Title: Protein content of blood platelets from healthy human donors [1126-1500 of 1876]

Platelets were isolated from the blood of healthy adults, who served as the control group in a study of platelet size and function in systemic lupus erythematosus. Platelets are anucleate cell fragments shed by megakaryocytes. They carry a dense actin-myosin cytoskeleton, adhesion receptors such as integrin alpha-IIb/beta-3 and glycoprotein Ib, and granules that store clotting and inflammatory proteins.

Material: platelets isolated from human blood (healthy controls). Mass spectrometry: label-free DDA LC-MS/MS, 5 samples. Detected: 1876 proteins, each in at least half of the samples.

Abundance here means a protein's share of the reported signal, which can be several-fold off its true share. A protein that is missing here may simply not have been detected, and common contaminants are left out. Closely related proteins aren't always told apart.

Gene,Name,Abundance (ppm),Detected in
MFSD1,Lysosomal dipeptide transporter MFSD1,22,5/5
HDGF,Hepatoma-derived growth factor,22,5/5
MPDU1,Mannose-P-dolichol utilization defect 1 protein,22,5/5
MTHFR,Methylenetetrahydrofolate reductase (NADPH),22,5/5
NDUFA9,"NADH dehydrogenase [ubiquinone] 1 alpha subcomplex subunit 9, mitochondrial",22,5/5
NENF,Neudesin,22,5/5
TXNDC17,Thioredoxin domain-containing protein 17,22,5/5
VIL1,Villin-1,22,5/5
ASAH1,Acid ceramidase,22,5/5
FCGR2A,Low affinity immunoglobulin gamma Fc region receptor II-a,22,5/5
CNPY2,Protein canopy homolog 2,22,5/5
PICALM,Phosphatidylinositol-binding clathrin assembly protein,21,5/5
EIF4A2,Eukaryotic initiation factor 4A-II,21,5/5
ACAA1,"3-ketoacyl-CoA thiolase, peroxisomal",21,5/5
PPP6C,Serine/threonine-protein phosphatase 6 catalytic subunit,21,5/5
KRAS,GTPase KRas,21,5/5
GSTM2,Glutathione S-transferase Mu 2,21,5/5
FSTL1,Follistatin-related protein 1,21,5/5
MAP2K2,Dual specificity mitogen-activated protein kinase kinase 2,21,5/5
EIF3I,Eukaryotic translation initiation factor 3 subunit I,21,5/5
STOML2,"Stomatin-like protein 2, mitochondrial",21,5/5
TMED5,Transmembrane emp24 domain-containing protein 5,21,5/5
TSNAX,Translin-associated protein X,21,5/5
ARHGEF7,Rho guanine nucleotide exchange factor 7,21,5/5
BLVRB,Flavin reductase (NADPH),21,5/5
GMPPB,Mannose-1-phosphate guanylyltransferase catalytic subunit beta,21,5/5
HLA-E,"HLA class I histocompatibility antigen, alpha chain E",21,5/5
SPECC1,Cytospin-B,21,5/5
UBE2J1,Ubiquitin-conjugating enzyme E2 J1,21,5/5
ABCC4,ATP-binding cassette sub-family C member 4,21,5/5
PRNP,Major prion protein,20,5/5
SLC25A15,Mitochondrial ornithine transporter 1,20,5/5
AGPS,"Alkyldihydroxyacetonephosphate synthase, peroxisomal",20,5/5
CARS1,"Cysteine--tRNA ligase, cytoplasmic",20,5/5
PRTFDC1,Phosphoribosyltransferase domain-containing protein 1,20,5/5
TMT1A,Thiol S-methyltransferase TMT1A,20,5/5
BAG6,Large proline-rich protein BAG6,20,5/5
NPLOC4,Nuclear protein localization protein 4 homolog,20,5/5
EIF3A,Eukaryotic translation initiation factor 3 subunit A,20,5/5
TRPC6,Short transient receptor potential channel 6,20,5/5
TOMM5,Mitochondrial import receptor subunit TOM5 homolog,20,5/5
NUDC,Nuclear migration protein nudC,20,5/5
OPA1,"Dynamin-like GTPase OPA1, mitochondrial",20,5/5
CD40,Tumor necrosis factor receptor superfamily member 5,20,5/5
GCLM,Glutamate--cysteine ligase regulatory subunit,20,5/5
METAP1,Methionine aminopeptidase 1,20,5/5
MYCBP,c-Myc-binding protein,19,5/5
EIF3J,Eukaryotic translation initiation factor 3 subunit J,19,5/5
DERA,Deoxyribose-phosphate aldolase,19,5/5
TAP1,Antigen peptide transporter 1,19,5/5
EFEMP1,EGF-containing fibulin-like extracellular matrix protein 1,19,5/5
SEC24C,Protein transport protein Sec24C,19,5/5
TMED4,Transmembrane emp24 domain-containing protein 4,19,5/5
ATE1,Arginyl-tRNA--protein transferase 1,19,5/5
MAP2K1,Dual specificity mitogen-activated protein kinase kinase 1,19,5/5
FNBP1L,Formin-binding protein 1-like,19,5/5
JAK3,Tyrosine-protein kinase JAK3,19,5/5
SUCLG1,"Succinate--CoA ligase [ADP/GDP-forming] subunit alpha, mitochondrial",19,5/5
STXBP5,Syntaxin-binding protein 5,19,5/5
CMTM6,CKLF-like MARVEL transmembrane domain-containing protein 6,19,5/5
PROSER2,Proline and serine-rich protein 2,19,5/5
SCP2,Sterol carrier protein 2,19,5/5
VPS45,Vacuolar protein sorting-associated protein 45,19,5/5
TBC1D15,TBC1 domain family member 15,18,5/5
ANGPT1,Angiopoietin-1,18,5/5
STON2,Stonin-2,18,5/5
SLC27A1,Long-chain fatty acid transport protein 1,18,5/5
ARFGEF1,Brefeldin A-inhibited guanine nucleotide-exchange protein 1,18,5/5
PIP4P2,"Type 2 phosphatidylinositol 4,5-bisphosphate 4-phosphatase",18,5/5
SAR1B,Small COPII coat GTPase SAR1B,18,5/5
UTRN,Utrophin,18,5/5
CSNK2A1,Casein kinase II subunit alpha,18,5/5
SLC25A1,"Tricarboxylate transport protein, mitochondrial",18,5/5
GLB1,Beta-galactosidase,18,5/5
UBE2H,Ubiquitin-conjugating enzyme E2 H,18,5/5
DOCK8,Dedicator of cytokinesis protein 8,18,5/5
MARS1,"Methionine--tRNA ligase, cytoplasmic",18,5/5
KPNA4,Importin subunit alpha-3,18,5/5
SORD,Sorbitol dehydrogenase,18,5/5
DPP7,Dipeptidyl peptidase 2,18,5/5
NADSYN1,Glutamine-dependent NAD(+) synthetase,18,5/5
NUTF2,Nuclear transport factor 2,18,5/5
CNPY3,Protein canopy homolog 3,18,5/5
PIK3CB,"Phosphatidylinositol 4,5-bisphosphate 3-kinase catalytic subunit beta isoform",17,5/5
LDLRAP1,Low density lipoprotein receptor adapter protein 1,17,5/5
FHIP2A,FHF complex subunit HOOK interacting protein 2A,17,5/5
PPP1R3E,Protein phosphatase 1 regulatory subunit 3E,17,5/5
PNKD,Probable thioesterase PNKD,17,5/5
PPP6R3,Serine/threonine-protein phosphatase 6 regulatory subunit 3,17,5/5
SMDT1,"Essential MCU regulator, mitochondrial",17,5/5
PSMD14,26S proteasome non-ATPase regulatory subunit 14,17,5/5
SPN,Leukosialin,17,5/5
RHOT2,Mitochondrial Rho GTPase 2,17,5/5
RPIA,Ribose-5-phosphate isomerase,17,5/5
PSMD7,26S proteasome non-ATPase regulatory subunit 7,17,5/5
TOLLIP,Toll-interacting protein,17,5/5
GYG1,Glycogenin-1,17,5/5
NDUFV2,"NADH dehydrogenase [ubiquinone] flavoprotein 2, mitochondrial",17,5/5
NDUFS3,"NADH dehydrogenase [ubiquinone] iron-sulfur protein 3, mitochondrial",17,5/5
UBE2I,SUMO-conjugating enzyme UBC9,17,5/5
FGFR1OP2,FGFR1 oncogene partner 2,17,5/5
MYO1C,Unconventional myosin-Ic,17,5/5
IPO9,Importin-9,17,5/5
RER1,Protein RER1,17,5/5
STMN1,Stathmin,17,5/5
UFC1,Ubiquitin-fold modifier-conjugating enzyme 1,17,5/5
PSMD8,26S proteasome non-ATPase regulatory subunit 8,16,5/5
GHDC,GH3 domain-containing protein,16,5/5
ERGIC1,Endoplasmic reticulum-Golgi intermediate compartment protein 1,16,5/5
DTYMK,Thymidylate kinase,16,5/5
SDHB,"Succinate dehydrogenase [ubiquinone] iron-sulfur subunit, mitochondrial",16,5/5
PTRHD1,Putative peptidyl-tRNA hydrolase PTRHD1,16,5/5
PACS1,Phosphofurin acidic cluster sorting protein 1,16,5/5
GYS1,"Glycogen [starch] synthase, muscle",16,5/5
EHD4,EH domain-containing protein 4,16,5/5
SCAMP2,Secretory carrier-associated membrane protein 2,16,4/5
DLGAP4,Disks large-associated protein 4,16,5/5
GALK1,Galactokinase,16,5/5
VKORC1L1,Vitamin K epoxide reductase complex subunit 1-like protein 1,16,5/5
RGCC,Regulator of cell cycle RGCC,16,5/5
RAD23A,UV excision repair protein RAD23 homolog A,16,5/5
HECTD3,E3 ubiquitin-protein ligase HECTD3,15,5/5
TMEM33,Transmembrane protein 33,15,5/5
HACD3,Very-long-chain (3R)-3-hydroxyacyl-CoA dehydratase 3,15,5/5
SNX9,Sorting nexin-9,15,5/5
AKT2,RAC-beta serine/threonine-protein kinase,15,5/5
COPS3,COP9 signalosome complex subunit 3,15,5/5
SLA2,Src-like-adapter 2,15,5/5
AFAP1,Actin filament-associated protein 1,15,5/5
UBA6,Ubiquitin-like modifier-activating enzyme 6,15,5/5
ASL,Argininosuccinate lyase,15,5/5
TACC1,Transforming acidic coiled-coil-containing protein 1,15,5/5
RGS6,Regulator of G-protein signaling 6,15,5/5
TTYH3,Protein tweety homolog 3,15,5/5
EIF3E,Eukaryotic translation initiation factor 3 subunit E,15,5/5
CIAPIN1,Anamorsin,15,5/5
CPT2,"Carnitine O-palmitoyltransferase 2, mitochondrial",15,5/5
RAB5A,Ras-related protein Rab-5A,15,5/5
HSDL1,Inactive hydroxysteroid dehydrogenase-like protein 1,15,5/5
TFG,Protein TFG,14,5/5
MX1,Interferon-induced GTP-binding protein Mx1,14,5/5
RTRAF,"RNA transcription, translation and transport factor protein",14,5/5
UBE2V2,Ubiquitin-conjugating enzyme E2 variant 2,14,5/5
SERPINC1,Antithrombin-III,14,5/5
DLAT,"Dihydrolipoyllysine-residue acetyltransferase component of pyruvate dehydrogenase complex, mitochondrial",14,5/5
SNX5,Sorting nexin-5,14,5/5
P2RX1,P2X purinoceptor 1,14,5/5
ACAA2,"3-ketoacyl-CoA thiolase, mitochondrial",14,5/5
NEK9,Serine/threonine-protein kinase Nek9,14,5/5
GNAI3,Guanine nucleotide-binding protein G(i) subunit alpha-3,14,5/5
ATP1B3,Sodium/potassium-transporting ATPase subunit beta-3,14,5/5
KTN1,Kinectin,14,5/5
DYNLL1,"Dynein light chain 1, cytoplasmic",14,5/5
QSOX1,Sulfhydryl oxidase 1,14,5/5
DYNC1LI1,Cytoplasmic dynein 1 light intermediate chain 1,14,5/5
CUL5,Cullin-5,14,5/5
MGST3,"Glutathione S-transferase 3, mitochondrial",14,5/5
MTURN,Maturin,14,5/5
GSDMD,Gasdermin-D,14,5/5
NME2P1,Putative nucleoside diphosphate kinase,14,5/5
TSC22D4,TSC22 domain family protein 4,14,5/5
MCFD2,Multiple coagulation factor deficiency protein 2,14,5/5
YKT6,Synaptobrevin homolog YKT6,14,5/5
QDPR,Dihydropteridine reductase,14,5/5
LAMTOR2,Ragulator complex protein LAMTOR2,14,5/5
HSD17B11,Estradiol 17-beta-dehydrogenase 11,14,5/5
DDX1,ATP-dependent RNA helicase DDX1,14,5/5
TNPO1,Transportin-1,14,5/5
SLC9A1,Sodium/hydrogen exchanger 1,14,5/5
CUL2,Cullin-2,14,5/5
TIMP3,Metalloproteinase inhibitor 3,14,4/5
SGTA,Small glutamine-rich tetratricopeptide repeat-containing protein alpha,13,5/5
FLNB,Filamin-B,13,5/5
CSNK2B,Casein kinase II subunit beta,13,5/5
ABHD10,"Palmitoyl-protein thioesterase ABHD10, mitochondrial",13,5/5
SORT1,Sortilin,13,5/5
AP1S2,AP-1 complex subunit sigma-2,13,5/5
SEC13,Protein SEC13 homolog,13,5/5
STEAP3,Metalloreductase STEAP3,13,5/5
MACF1,"Microtubule-actin cross-linking factor 1, isoforms 1/2/3/4/5",13,5/5
EIF2B1,Translation initiation factor eIF2B subunit alpha,13,5/5
TUBA1A,Tubulin alpha-1A chain,13,5/5
DHRS7B,Dehydrogenase/reductase SDR family member 7B,13,5/5
DDX6,Probable ATP-dependent RNA helicase DDX6,13,5/5
AP1S1,AP-1 complex subunit sigma-1A,13,5/5
CLDN3,Claudin-3,13,5/5
DCTN4,Dynactin subunit 4,13,5/5
EIF4H,Eukaryotic translation initiation factor 4H,13,5/5
EIF6,Eukaryotic translation initiation factor 6,13,5/5
PLCB3,"1-phosphatidylinositol 4,5-bisphosphate phosphodiesterase beta-3",13,5/5
FIS1,Mitochondrial fission 1 protein,13,5/5
TARDBP,TAR DNA-binding protein 43,13,5/5
RPE,Ribulose-phosphate 3-epimerase,13,5/5
CALHM5,Calcium homeostasis modulator protein 5,13,5/5
RUVBL2,RuvB-like 2,13,5/5
PLXNA4,Plexin-A4,12,5/5
SEC61A1,Protein transport protein Sec61 subunit alpha isoform 1,12,5/5
CALCOCO1,Calcium-binding and coiled-coil domain-containing protein 1,12,5/5
LANCL1,Glutathione S-transferase LANCL1,12,5/5
CLCN3,H(+)/Cl(-) exchange transporter 3,12,5/5
VAT1,Synaptic vesicle membrane protein VAT-1 homolog,12,5/5
TGOLN2,Trans-Golgi network integral membrane protein 2,12,5/5
RPSA,Small ribosomal subunit protein uS2,12,5/5
ABLIM3,Actin-binding LIM protein 3,12,5/5
COX6A1,"Cytochrome c oxidase subunit 6A1, mitochondrial",12,5/5
ITIH2,Inter-alpha-trypsin inhibitor heavy chain H2,12,5/5
TNFAIP8,Tumor necrosis factor alpha-induced protein 8,12,5/5
SCYL2,SCY1-like protein 2,12,5/5
ACADSB,"Short/branched chain specific acyl-CoA dehydrogenase, mitochondrial",12,5/5
OSBP,Oxysterol-binding protein 1,12,5/5
MYO5A,Unconventional myosin-Va,12,5/5
PFAS,Phosphoribosylformylglycinamidine synthase,12,5/5
TIPRL,TIP41-like protein,12,5/5
AHCYL2,Adenosylhomocysteinase 3,12,5/5
SCRN1,Secernin-1,12,5/5
PPP2R5A,Serine/threonine-protein phosphatase 2A 56 kDa regulatory subunit alpha isoform,12,5/5
VAPB,Vesicle-associated membrane protein-associated protein B/C,12,5/5
BCL2L1,Bcl-2-like protein 1,12,5/5
RAB2A,Ras-related protein Rab-2A,12,5/5
BLMH,Bleomycin hydrolase,12,5/5
SLC9A9,Sodium/hydrogen exchanger 9,12,5/5
ITGA5,Integrin alpha-5,12,5/5
ABCE1,ATP-binding cassette sub-family E member 1,12,5/5
LSM1,U6 snRNA-associated Sm-like protein LSm1,12,5/5
PFDN6,Prefoldin subunit 6,11,5/5
DPM1,Dolichol-phosphate mannosyltransferase subunit 1,11,5/5
UBE2D2,Ubiquitin-conjugating enzyme E2 D2,11,5/5
FAM177A1,Protein FAM177A1,11,5/5
VWA5A,von Willebrand factor A domain-containing protein 5A,11,5/5
COASY,Bifunctional coenzyme A synthase,11,5/5
PRAF2,PRA1 family protein 2,11,5/5
SELENOP,Selenoprotein P,11,5/5
DEFA1,Neutrophil defensin 1,11,5/5
CD82,CD82 antigen,11,5/5
SERPING1,Plasma protease C1 inhibitor,11,5/5
LOXL3,Lysyl oxidase homolog 3,11,5/5
PRPS1,Ribose-phosphate pyrophosphokinase 1,11,5/5
HAGH,"Hydroxyacylglutathione hydrolase, mitochondrial",11,5/5
H2BC12,Histone H2B type 1-K,11,5/5
PAIP1,Polyadenylate-binding protein-interacting protein 1,11,5/5
TSPAN15,Tetraspanin-15,11,5/5
FAM3C,Protein FAM3C,11,5/5
CTDSPL,CTD small phosphatase-like protein,11,5/5
RHOB,Rho-related GTP-binding protein RhoB,11,5/5
LRRC57,Leucine-rich repeat-containing protein 57,11,5/5
RAB35,Ras-related protein Rab-35,11,5/5
STK10,Serine/threonine-protein kinase 10,11,5/5
NIT2,Omega-amidase NIT2,11,5/5
CYTH2,Cytohesin-2,11,5/5
ZNF185,Zinc finger protein 185,11,5/5
VPS25,Vacuolar protein-sorting-associated protein 25,11,5/5
DCTD,Deoxycytidylate deaminase,11,5/5
CAD,Multifunctional protein CAD,11,5/5
PSMD10,26S proteasome non-ATPase regulatory subunit 10,10,5/5
USP9X,Ubiquitin carboxyl-terminal hydrolase 9X,10,5/5
BICD2,Protein bicaudal D homolog 2,10,5/5
STRN,Striatin,10,5/5
DHCR7,7-dehydrocholesterol reductase,10,5/5
GGH,Gamma-glutamyl hydrolase,10,5/5
CHMP4B,Charged multivesicular body protein 4b,10,5/5
ORM2,Alpha-1-acid glycoprotein 2,10,5/5
CHP1,Calcineurin B homologous protein 1,10,5/5
STRN3,Striatin-3,10,5/5
CD58,Lymphocyte function-associated antigen 3,10,5/5
CFB,Complement factor B,10,5/5
H2AC4,Histone H2A type 1-B/E,10,5/5
UCHL3,Ubiquitin carboxyl-terminal hydrolase isozyme L3,10,5/5
MGST2,Microsomal glutathione S-transferase 2,10,5/5
AGL,Glycogen debranching enzyme,10,5/5
PLEKHF2,Pleckstrin homology domain-containing family F member 2,10,5/5
HGS,Hepatocyte growth factor-regulated tyrosine kinase substrate,10,5/5
HOOK3,Protein Hook homolog 3,10,5/5
MRI1,Methylthioribose-1-phosphate isomerase,9.9,5/5
ARHGAP4,Rho GTPase-activating protein 4,9.9,5/5
PSMC1,26S proteasome regulatory subunit 4,9.8,5/5
NDUFB10,NADH dehydrogenase [ubiquinone] 1 beta subcomplex subunit 10,9.8,5/5
STK3,Serine/threonine-protein kinase 3,9.8,5/5
PGM2L1,"Glucose 1,6-bisphosphate synthase",9.7,5/5
CHID1,Chitinase domain-containing protein 1,9.7,5/5
NACA,"Nascent polypeptide-associated complex subunit alpha, muscle-specific form",9.7,5/5
GCA,Grancalcin,9.6,5/5
PTMS,Parathymosin,9.6,5/5
HIBCH,"3-hydroxyisobutyryl-CoA hydrolase, mitochondrial",9.6,5/5
FARSB,Phenylalanine--tRNA ligase beta subunit,9.5,5/5
RTCA,RNA 3'-terminal phosphate cyclase,9.5,5/5
CPPED1,Serine/threonine-protein phosphatase CPPED1,9.5,5/5
WNK1,Serine/threonine-protein kinase WNK1,9.5,5/5
PPP1CC,Serine/threonine-protein phosphatase PP1-gamma catalytic subunit,9.5,5/5
CDIPT,CDP-diacylglycerol--inositol 3-phosphatidyltransferase,9.5,5/5
NAE1,NEDD8-activating enzyme E1 regulatory subunit,9.4,5/5
C2orf88,Small membrane A-kinase anchor protein,9.4,5/5
LXN,Latexin,9.3,5/5
BAX,Apoptosis regulator BAX,9.3,5/5
GMFB,Glia maturation factor beta,9.3,5/5
HEXB,Beta-hexosaminidase subunit beta,9.3,5/5
MAN2A1,Alpha-mannosidase 2,9.2,5/5
IL18,Interleukin-18,9.2,5/5
FRMD4B,FERM domain-containing protein 4B,9.1,5/5
PFDN1,Prefoldin subunit 1,9.1,5/5
PGK2,Phosphoglycerate kinase 2,9.1,5/5
ATAD3A,ATPase family AAA domain-containing protein 3A,9.1,5/5
TANGO2,Transport and Golgi organization protein 2 homolog,9,5/5
GMPPA,Mannose-1-phosphate guanylyltransferase regulatory subunit alpha,9,5/5
KPNA3,Importin subunit alpha-4,9,5/5
PLIN3,Perilipin-3,8.9,5/5
CIRBP,Cold-inducible RNA-binding protein,8.9,5/5
NEK7,Serine/threonine-protein kinase Nek7,8.9,5/5
GRK6,G protein-coupled receptor kinase 6,8.9,5/5
ELMO1,Engulfment and cell motility protein 1,8.9,5/5
PBDC1,Protein PBDC1,8.9,5/5
POTEI,POTE ankyrin domain family member I,8.8,4/5
CD109,CD109 antigen,8.8,5/5
LIMA1,LIM domain and actin-binding protein 1,8.8,5/5
DNAJA1,DnaJ homolog subfamily A member 1,8.8,5/5
CTSW,Cathepsin W,8.8,5/5
APOE,Apolipoprotein E,8.7,5/5
ACAP2,"Arf-GAP with coiled-coil, ANK repeat and PH domain-containing protein 2",8.7,5/5
LMNA,Prelamin-A/C,8.7,5/5
NRAS,GTPase NRas,8.6,5/5
SLAIN2,SLAIN motif-containing protein 2,8.6,5/5
MTM1,Myotubularin,8.6,5/5
EFNB1,Ephrin-B1,8.6,5/5
ORM1,Alpha-1-acid glycoprotein 1,8.5,5/5
HTT,Huntingtin,8.5,5/5
TRIM25,E3 ubiquitin/ISG15 ligase TRIM25,8.4,5/5
EIF3F,Eukaryotic translation initiation factor 3 subunit F,8.4,5/5
C2CD2L,Phospholipid transfer protein C2CD2L,8.4,5/5
SERPINF1,Pigment epithelium-derived factor,8.4,4/5
STX4,Syntaxin-4,8.4,5/5
LETM1,Mitochondrial proton/calcium exchanger protein,8.4,5/5
GNA14,Guanine nucleotide-binding protein subunit alpha-14,8.4,5/5
ADPRH,ADP-ribosylhydrolase ARH1,8.3,5/5
APLP2,Amyloid beta precursor like protein 2,8.3,5/5
TESC,Calcineurin B homologous protein 3,8.3,5/5
ECM1,Extracellular matrix protein 1,8.3,5/5
GIPC3,PDZ domain-containing protein GIPC3,8.3,5/5
DNAJB2,DnaJ homolog subfamily B member 2,8.2,5/5
MAPKAPK3,MAP kinase-activated protein kinase 3,8.1,5/5
IGHG3,Immunoglobulin heavy constant gamma 3,8.1,5/5
RIC8A,Chaperone Ric-8A,8.1,5/5
ITGB5,Integrin beta-5,8.1,5/5
WASF3,Actin-binding protein WASF3,8,5/5
RAB33B,Ras-related protein Rab-33B,8,5/5
NDUFS5,NADH dehydrogenase [ubiquinone] iron-sulfur protein 5,8,5/5
ATP6V1C1,V-type proton ATPase subunit C 1,8,5/5
NDUFA5,NADH dehydrogenase [ubiquinone] 1 alpha subcomplex subunit 5,8,5/5
FADD,FAS-associated death domain protein,7.9,5/5
LCP1,Plastin-2,7.9,5/5
RELA,Transcription factor p65,7.8,5/5
NT5C,"5'(3')-deoxyribonucleotidase, cytosolic type",7.8,5/5
APOA4,Apolipoprotein A-IV,7.8,5/5
PEX11B,Peroxisomal membrane protein 11B,7.8,5/5
CTPS1,CTP synthase 1,7.8,5/5
FHL2,Four and a half LIM domains protein 2,7.7,5/5
PLAA,Phospholipase A-2-activating protein,7.7,5/5
NDUFA12,NADH dehydrogenase [ubiquinone] 1 alpha subcomplex subunit 12,7.7,5/5
GPD1L,Glycerol-3-phosphate dehydrogenase 1-like protein,7.7,5/5
SERPINA3,Alpha-1-antichymotrypsin,7.7,5/5
EEA1,Early endosome antigen 1,7.7,5/5
TEX264,Testis-expressed protein 264,7.6,5/5
GOLT1B,Vesicle transport protein GOT1B,7.6,5/5
PPP2R2A,Serine/threonine-protein phosphatase 2A 55 kDa regulatory subunit B alpha isoform,7.6,5/5
RAB3GAP1,Rab3 GTPase-activating protein catalytic subunit,7.6,5/5
ATP6V0A1,V-type proton ATPase 116 kDa subunit a 1,7.4,5/5
BANF1,Barrier-to-autointegration factor,7.4,5/5
STRIP2,Striatin-interacting protein 2,7.4,5/5
ADK,Adenosine kinase,7.4,5/5
DYNLL2,"Dynein light chain 2, cytoplasmic",7.4,4/5
PRKAR1B,cAMP-dependent protein kinase type I-beta regulatory subunit,7.4,5/5
WASHC5,WASH complex subunit 5,7.3,5/5
EIF3D,Eukaryotic translation initiation factor 3 subunit D,7.3,5/5
CD40LG,CD40 ligand,7.3,5/5
SLC35D3,Solute carrier family 35 member D3,7.3,5/5
SMAD2,Mothers against decapentaplegic homolog 2,7.2,5/5
PIP5K1C,Phosphatidylinositol 4-phosphate 5-kinase type-1 gamma,7.2,5/5